## Alkaline phosphatase family protein (PA14_38010) in Pseudomonas aeruginosa

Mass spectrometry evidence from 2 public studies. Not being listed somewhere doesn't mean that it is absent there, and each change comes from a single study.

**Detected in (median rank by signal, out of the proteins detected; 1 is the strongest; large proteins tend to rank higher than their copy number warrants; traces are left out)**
  pellicle biofilm: #1100 of 1800 (1 study)
  cultured cells: #2300 of 4400 (1 study)

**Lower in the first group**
  Pseudomonas aeruginosa UCBPP-PA14 cells in MOPS minimal medium | nutrient-replete growth vs 48 h nitrogen starvation | 2x (n=4)